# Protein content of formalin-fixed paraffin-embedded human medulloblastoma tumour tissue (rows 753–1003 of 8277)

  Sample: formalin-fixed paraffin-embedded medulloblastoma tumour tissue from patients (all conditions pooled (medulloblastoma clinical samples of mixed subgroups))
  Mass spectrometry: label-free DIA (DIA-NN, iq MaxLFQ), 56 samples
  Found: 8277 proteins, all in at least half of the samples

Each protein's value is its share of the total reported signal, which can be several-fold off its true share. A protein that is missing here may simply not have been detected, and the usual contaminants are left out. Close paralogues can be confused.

| rank | gene | amount (%) | found in |
| --- | --- | --- | --- |
| 753 | DDX46 | 0.022 | 56/56 |
| 754 | UFM1 | 0.022 | 56/56 |
| 755 | SF1 | 0.022 | 56/56 |
| 756 | PPP3CA | 0.022 | 56/56 |
| 757 | PFKL | 0.022 | 56/56 |
| 758 | SLC25A4/SLC25A6 | 0.022 | 54/56 |
| 759 | NUP93 | 0.022 | 56/56 |
| 760 | CLU | 0.022 | 56/56 |
| 761 | GART | 0.022 | 56/56 |
| 762 | PAXX | 0.022 | 56/56 |
| 763 | SFXN3 | 0.022 | 56/56 |
| 764 | MCM6 | 0.022 | 56/56 |
| 765 | SF3A3 | 0.022 | 56/56 |
| 766 | HMGB3 | 0.021 | 56/56 |
| 767 | PCNA | 0.021 | 56/56 |
| 768 | RCN1 | 0.021 | 56/56 |
| 769 | THRAP3 | 0.021 | 56/56 |
| 770 | PSMD12 | 0.021 | 56/56 |
| 771 | PTGES3 | 0.021 | 56/56 |
| 772 | NDUFV1 | 0.021 | 56/56 |
| 773 | ASAH1 | 0.021 | 56/56 |
| 774 | SLC25A6 | 0.021 | 56/56 |
| 775 | H2AC4/H2AC25/H2AC6 | 0.021 | 53/56 |
| 776 | IQGAP1 | 0.021 | 56/56 |
| 777 | RPS20 | 0.021 | 56/56 |
| 778 | ALDH4A1 | 0.021 | 56/56 |
| 779 | ITGA2B | 0.021 | 56/56 |
| 780 | FBL | 0.021 | 56/56 |
| 781 | UGDH | 0.021 | 56/56 |
| 782 | MAGOH/MAGOHB | 0.021 | 56/56 |
| 783 | G3BP2 | 0.021 | 56/56 |
| 784 | HACD3 | 0.021 | 56/56 |
| 785 | FEN1 | 0.021 | 56/56 |
| 786 | PPP1CC/PPP1CA/PPP1CB | 0.021 | 54/56 |
| 787 | H2BC26 | 0.021 | 53/56 |
| 788 | RPS5 | 0.021 | 56/56 |
| 789 | EPHX1 | 0.021 | 56/56 |
| 790 | TFAM | 0.021 | 56/56 |
| 791 | IDH3A | 0.021 | 56/56 |
| 792 | RPL36 | 0.021 | 56/56 |
| 793 | AHSA1 | 0.021 | 56/56 |
| 794 | SEPTIN3 | 0.021 | 55/56 |
| 795 | EPRS1 | 0.021 | 56/56 |
| 796 | SAP18 | 0.021 | 56/56 |
| 797 | YWHAH | 0.021 | 56/56 |
| 798 | GARS1 | 0.021 | 56/56 |
| 799 | TTLL12 | 0.021 | 56/56 |
| 800 | MARCKS | 0.021 | 55/56 |
| 801 | CADPS | 0.021 | 56/56 |
| 802 | PRR36 | 0.021 | 56/56 |
| 803 | SEC23A | 0.021 | 56/56 |
| 804 | AP1M1 | 0.021 | 56/56 |
| 805 | FTH1 | 0.021 | 56/56 |
| 806 | CLASP2 | 0.021 | 56/56 |
| 807 | PLXNB2 | 0.021 | 56/56 |
| 808 | CTBP2 | 0.021 | 56/56 |
| 809 | PRPF6 | 0.021 | 56/56 |
| 810 | HDAC2 | 0.021 | 56/56 |
| 811 | SOD2 | 0.021 | 56/56 |
| 812 | CPSF1 | 0.021 | 56/56 |
| 813 | VTA1 | 0.021 | 56/56 |
| 814 | ELAVL2 | 0.021 | 54/56 |
| 815 | PFAS | 0.021 | 56/56 |
| 816 | EDF1 | 0.021 | 56/56 |
| 817 | RBM12B | 0.02 | 56/56 |
| 818 | BGN | 0.02 | 56/56 |
| 819 | SSBP1 | 0.02 | 56/56 |
| 820 | ATP1B1 | 0.02 | 56/56 |
| 821 | SAFB | 0.02 | 56/56 |
| 822 | PSMD5 | 0.02 | 56/56 |
| 823 | MAT2B | 0.02 | 56/56 |
| 824 | TXNRD1 | 0.02 | 56/56 |
| 825 | S100B | 0.02 | 40/56 |
| 826 | CPE | 0.02 | 56/56 |
| 827 | NUTF2 | 0.02 | 56/56 |
| 828 | SF3B6 | 0.02 | 56/56 |
| 829 | MCTS1 | 0.02 | 55/56 |
| 830 | G3BP1 | 0.02 | 56/56 |
| 831 | ATP5MG | 0.02 | 56/56 |
| 832 | AP2S1 | 0.02 | 55/56 |
| 833 | ZNF512 | 0.02 | 56/56 |
| 834 | TUBB4A | 0.02 | 40/56 |
| 835 | POLR2A | 0.02 | 56/56 |
| 836 | DNM2 | 0.02 | 56/56 |
| 837 | NASP | 0.02 | 56/56 |
| 838 | CAPNS1 | 0.02 | 56/56 |
| 839 | CELF1 | 0.02 | 56/56 |
| 840 | CUTA | 0.02 | 49/56 |
| 841 | PSMB3 | 0.02 | 56/56 |
| 842 | CMAS | 0.02 | 56/56 |
| 843 | UGP2 | 0.02 | 56/56 |
| 844 | LIN7C | 0.02 | 56/56 |
| 845 | AP1B1 | 0.02 | 56/56 |
| 846 | HGS | 0.02 | 56/56 |
| 847 | TCEA1 | 0.02 | 56/56 |
| 848 | IGKC | 0.02 | 56/56 |
| 849 | RBM3 | 0.02 | 56/56 |
| 850 | HNRNPH2 | 0.02 | 56/56 |
| 851 | ARHGAP1 | 0.02 | 56/56 |
| 852 | CNOT1 | 0.02 | 56/56 |
| 853 | ATXN2L | 0.02 | 56/56 |
| 854 | PSMD1 | 0.02 | 56/56 |
| 855 | THOP1 | 0.02 | 56/56 |
| 856 | PPP1CA | 0.02 | 56/56 |
| 857 | NES | 0.019 | 56/56 |
| 858 | MCM4 | 0.019 | 56/56 |
| 859 | FLNC | 0.019 | 56/56 |
| 860 | RPL32 | 0.019 | 56/56 |
| 861 | PNN | 0.019 | 56/56 |
| 862 | CTTN | 0.019 | 56/56 |
| 863 | U2SURP | 0.019 | 56/56 |
| 864 | ACOT1 | 0.019 | 52/56 |
| 865 | LUC7L2 | 0.019 | 56/56 |
| 866 | NADK2 | 0.019 | 56/56 |
| 867 | SON | 0.019 | 56/56 |
| 868 | SLC25A13 | 0.019 | 56/56 |
| 869 | QDPR | 0.019 | 56/56 |
| 870 | LAMA5 | 0.019 | 56/56 |
| 871 | SEPTIN11 | 0.019 | 56/56 |
| 872 | NIT1 | 0.019 | 56/56 |
| 873 | RTN1 | 0.019 | 56/56 |
| 874 | EIF5 | 0.019 | 56/56 |
| 875 | RPRD1B | 0.019 | 56/56 |
| 876 | MSI1 | 0.019 | 56/56 |
| 877 | DHRS7 | 0.019 | 56/56 |
| 878 | FLOT1 | 0.019 | 56/56 |
| 879 | BASP1 | 0.019 | 56/56 |
| 880 | RPL36AL | 0.019 | 55/56 |
| 881 | FAF2 | 0.019 | 56/56 |
| 882 | DDX42 | 0.019 | 56/56 |
| 883 | RPA1 | 0.019 | 56/56 |
| 884 | CTNNA1 | 0.019 | 56/56 |
| 885 | MPST | 0.019 | 56/56 |
| 886 | GNA11 | 0.019 | 56/56 |
| 887 | CAMK2D | 0.019 | 56/56 |
| 888 | TARS1 | 0.019 | 56/56 |
| 889 | SYNE2 | 0.019 | 56/56 |
| 890 | YWHAQ | 0.019 | 56/56 |
| 891 | LAMC3 | 0.019 | 56/56 |
| 892 | LARS1 | 0.019 | 56/56 |
| 893 | FN3K | 0.019 | 56/56 |
| 894 | MYL9 | 0.019 | 56/56 |
| 895 | LAMA2 | 0.019 | 56/56 |
| 896 | PTPN11 | 0.019 | 56/56 |
| 897 | RAB11A/RAB11B | 0.019 | 40/56 |
| 898 | AP2A1 | 0.019 | 56/56 |
| 899 | ACTA2 | 0.019 | 36/56 |
| 900 | SURF4 | 0.019 | 56/56 |
| 901 | SH3BGRL | 0.019 | 56/56 |
| 902 | FABP7 | 0.019 | 56/56 |
| 903 | PSMD13 | 0.019 | 56/56 |
| 904 | SNAP25 | 0.019 | 56/56 |
| 905 | POLR2B | 0.019 | 56/56 |
| 906 | PRPF31 | 0.019 | 56/56 |
| 907 | G6PD | 0.019 | 56/56 |
| 908 | WBP11 | 0.019 | 56/56 |
| 909 | LAMP2 | 0.019 | 56/56 |
| 910 | HNRNPF | 0.018 | 56/56 |
| 911 | EIF4B | 0.018 | 56/56 |
| 912 | PPP1R7 | 0.018 | 56/56 |
| 913 | PSMC3 | 0.018 | 56/56 |
| 914 | SEPTIN5 | 0.018 | 56/56 |
| 915 | QARS1 | 0.018 | 56/56 |
| 916 | AGRN | 0.018 | 56/56 |
| 917 | ANXA7 | 0.018 | 56/56 |
| 918 | NFYC | 0.018 | 56/56 |
| 919 | PTMS | 0.018 | 55/56 |
| 920 | XPO7 | 0.018 | 56/56 |
| 921 | PSAP | 0.018 | 56/56 |
| 922 | HLA-A | 0.018 | 56/56 |
| 923 | HSDL1 | 0.018 | 56/56 |
| 924 | COX7A2 | 0.018 | 56/56 |
| 925 | DCXR | 0.018 | 56/56 |
| 926 | ATP5F1D | 0.018 | 56/56 |
| 927 | AP3B2 | 0.018 | 56/56 |
| 928 | NCKAP1 | 0.018 | 56/56 |
| 929 | DTYMK | 0.018 | 56/56 |
| 930 | PSMD6 | 0.018 | 56/56 |
| 931 | TERF2IP | 0.018 | 56/56 |
| 932 | ECI1 | 0.018 | 56/56 |
| 933 | RPL39/RPL39P5 | 0.018 | 55/56 |
| 934 | DEFA1/DEFA3 | 0.018 | 56/56 |
| 935 | AK3 | 0.018 | 56/56 |
| 936 | CDH2 | 0.018 | 56/56 |
| 937 | LSM6 | 0.018 | 56/56 |
| 938 | NDUFA4 | 0.018 | 56/56 |
| 939 | C4BPA | 0.018 | 56/56 |
| 940 | OPA1 | 0.018 | 56/56 |
| 941 | SUPT6H | 0.018 | 56/56 |
| 942 | RPN2 | 0.018 | 56/56 |
| 943 | SUPT16H | 0.018 | 56/56 |
| 944 | PABPC4 | 0.018 | 56/56 |
| 945 | NANS | 0.018 | 56/56 |
| 946 | UQCRB | 0.018 | 56/56 |
| 947 | MYO18A | 0.018 | 56/56 |
| 948 | COPS3 | 0.018 | 56/56 |
| 949 | CPNE1 | 0.018 | 55/56 |
| 950 | PPME1 | 0.018 | 56/56 |
| 951 | CTNNBL1 | 0.018 | 56/56 |
| 952 | ABHD10 | 0.018 | 56/56 |
| 953 | IPO7 | 0.018 | 56/56 |
| 954 | RPS17 | 0.018 | 56/56 |
| 955 | PEPD | 0.018 | 56/56 |
| 956 | SLC25A11 | 0.018 | 56/56 |
| 957 | RSL1D1 | 0.018 | 56/56 |
| 958 | NCOA5 | 0.017 | 56/56 |
| 959 | NCLN | 0.017 | 56/56 |
| 960 | AK2 | 0.017 | 56/56 |
| 961 | SNX3 | 0.017 | 56/56 |
| 962 | TSN | 0.017 | 56/56 |
| 963 | OGA | 0.017 | 56/56 |
| 964 | ELOB | 0.017 | 56/56 |
| 965 | TMED9 | 0.017 | 56/56 |
| 966 | ATP6V1H | 0.017 | 56/56 |
| 967 | APOD | 0.017 | 56/56 |
| 968 | IMMT | 0.017 | 56/56 |
| 969 | DDX3X | 0.017 | 56/56 |
| 970 | SAMHD1 | 0.017 | 56/56 |
| 971 | OLA1 | 0.017 | 56/56 |
| 972 | TMX1 | 0.017 | 56/56 |
| 973 | CUL3 | 0.017 | 56/56 |
| 974 | CSK | 0.017 | 56/56 |
| 975 | ALDH1A1 | 0.017 | 56/56 |
| 976 | PITHD1 | 0.017 | 56/56 |
| 977 | KIF5C | 0.017 | 56/56 |
| 978 | MAOB | 0.017 | 56/56 |
| 979 | CNP | 0.017 | 56/56 |
| 980 | LBR | 0.017 | 56/56 |
| 981 | EPM2AIP1 | 0.017 | 56/56 |
| 982 | RNPEP | 0.017 | 56/56 |
| 983 | BAX | 0.017 | 40/56 |
| 984 | NUDT5 | 0.017 | 56/56 |
| 985 | DPY30 | 0.017 | 56/56 |
| 986 | LRP1 | 0.017 | 56/56 |
| 987 | FAM98B | 0.017 | 56/56 |
| 988 | SNW1 | 0.017 | 56/56 |
| 989 | MTCH2 | 0.017 | 56/56 |
| 990 | UBR4 | 0.017 | 56/56 |
| 991 | MTREX | 0.017 | 56/56 |
| 992 | GFUS | 0.017 | 56/56 |
| 993 | EIF3F | 0.017 | 56/56 |
| 994 | DHX30 | 0.017 | 56/56 |
| 995 | PRKAR2B | 0.017 | 56/56 |
| 996 | DNMT3A | 0.017 | 56/56 |
| 997 | SLC2A1 | 0.017 | 56/56 |
| 998 | EIF3CL/EIF3C | 0.017 | 56/56 |
| 999 | CD44 | 0.017 | 56/56 |
| 1000 | VPS29 | 0.017 | 56/56 |
| 1001 | DCLK2 | 0.017 | 56/56 |
| 1002 | TUBG1 | 0.017 | 54/56 |
| 1003 | ALBU | 0.017 | 56/56 |